## Tpst1 – Protein-tyrosine sulfotransferase 1, Mus musculus

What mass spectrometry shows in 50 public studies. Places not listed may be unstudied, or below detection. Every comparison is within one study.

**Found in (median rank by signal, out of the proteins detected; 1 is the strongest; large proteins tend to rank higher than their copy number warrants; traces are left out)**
  lung fibroblasts [#3000 of 7100 (1 study)]
  ovary [#3500 of 5900 (1 study)]
  hippocampal neurons [#4100 of 8000 (1 study)]
  CD8+ T cells [#4000 of 7700 (1 study)]
  visceral adipose tissue [#4300 of 8700 (1 study)]
  round spermatids [#3900 of 7000 (1 study)]
  spermatogonia [#4100 of 7300 (1 study)]
  embryo head [#4100 of 7400 (1 study)]
  embryonic stem cells [#3600 of 5700 (2 studies, 2700 to 4500)]
  subcutaneous adipose tissue [#4500 of 8700 (1 study)]
  C2C12 cells [#4300 of 7200 (1 study)]
  brown adipose tissue [#4200 of 6600 (2 studies, 3500 to 4800)]
  liver [#4500 of 7900 (8 studies, middle half 3800 to 5200)]
  podocytes [#4400 of 7400 (1 study)]
  spermatocytes [#4300 of 7000 (1 study)]
  MIN6 cells [#4700 of 8300 (1 study)]
  NSC-34 cells [#4200 of 6300 (1 study)]
  embryonic fibroblasts [#4700 of 7700 (7 studies, 4300 to 5700)]
  dorsal root ganglion [#4700 of 7600 (2 studies, 3300 to 6200)]
  N9 microglia [#4400 of 6300 (1 study)]
  hepatocytes [#5100 of 7700 (2 studies, 5000 to 5200)]
  glomeruli [#6100 of 9700 (1 study)]
  primary neurons [#6100 of 9200 (1 study)]

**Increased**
  whole aorta of Srf-floxed mice treated with tamoxifen; smooth muscle Srf knockout vs Cre-negative control: 2-fold (n=6)
  primary B cells from mouse lymph nodes, activated in culture; LPS + IL-4 stimulation vs naive: 6.9-fold (n=3)
  CD19+ B cells sorted from lymph nodes of adult C57BL/6 mice; LPS and IL-4 (24 h) vs naive: 1.5-fold (n=3)
  B cells purified from lymph nodes of adult C57BL/6 mice; anti-CD40 + IL-4 (40 h) vs naive: 1.7-fold (n=3)
  membrane fraction of bone marrow cells from INR leukemic mice co-cultured with bone marrow endothelial cells; Compound 27 Elovl1 inhibitor (7 days) vs vehicle: 2.6-fold (n=3)
  CD8+ T cells from wild-type mice; CD3/CD28 stimulation for 48 h vs not stimulated, Foxk1 knockout: 4.2-fold (n=4)
  mouse embryonic fibroblasts and early iPSC colonies during reprogramming with Yamanaka factors; CYLD-deficient vs wild-type, day 4 of reprogramming: 4.4-fold (n=3)
  mouse embryonic stem cell-derived gastruloids; 96 h vs 0 h: quantified only in 96 h (n=3)
  mouse embryonic stem cell-derived gastruloids; 120 h vs 0 h: quantified only in 120 h (n=3)
  liver of male C57BL/6 mice; NPLC0393 vs no NPLC0393, both with CCl4: 1.8-fold (n=3)
  mouse macrophages in culture; Neisseria OMVs (50 µg/mL, 24 h) vs PBS: 6.1-fold (n=3)
  mouse MBEC4 brain microvascular endothelial cells; GCN2iB vs DMSO, in low arginine medium: 2.2-fold (n=3)
  RAW264.7-Dox-Cas9 mouse macrophage cells with Cas9 induced by doxycycline; LPS vs untreated, in ROSA control knockout cells: 2.8-fold (n=3)
  sorted male germ cells from mouse testis; zygotene vs leptotene spermatocytes: 1.6-fold (n=3)

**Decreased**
  primary B cells from mouse lymph nodes; activated vs naive: 3.7-fold (n=3)
  B cells purified from lymph nodes of adult C57BL/6 mice; anti-CD40 (40 h) vs naive: 1.6-fold (n=3)
  bone marrow-derived macrophages differentiated in vitro with M-CSF from C57BL/6J mice; LPS plus dexamethasone vs LPS alone (24 h): 1.9-fold (n=4)
  brain of C57BL/6J mice; 4 weeks vs 1 week of age: 1.7-fold (n=9)
  liver of C57BL/6J mice; 4 weeks vs 1 week of age: 2.4-fold (n=10)
  liver of mice; liver-specific Lonp1 knockout vs wild type: 4-fold (n=3)
  liver of mice; high-fat diet vs normal chow diet: 1.6-fold (n=8)
  quiescent primary lung fibroblasts from mice, grown to confluence in culture; 450 mOsm/l medium vs 350 mOsm/l control, both at 37 °C: 1.3-fold (n=2)
  mouse MBEC4 brain microvascular endothelial cells; low arginine vs normal arginine medium, both with DMSO: 1.8-fold (n=3)
  matrix vesicles isolated from extracellular matrix of MC3T3-E1 mouse osteoblast cultures; day 21 vs day 7 of osteogenic differentiation: 4.7-fold (n=3)
  mouse embryonic fibroblast (MEF) cells; osmotic stress (sucrose 450 mosm/L, 24 h) vs control medium, both Bpgm knockdown: 2-fold (n=5)
  RAW264.7-Dox-Cas9 mouse macrophage cells with Cas9 induced by doxycycline; Psmb7 knockout vs ROSA control knockout, both stimulated with LPS: 1.8-fold (n=3)
  sciatic nerve of C57BL/6J mice; 14-week-old vs 4-week-old females: 1.8-fold (n=3)
  back skin of adult mice; imiquimod with vehicle gel vs vehicle gel only: 1.8-fold (n=6)
  sorted male germ cells from mouse testis; early pachytene vs zygotene spermatocytes: 1.6-fold (n=3)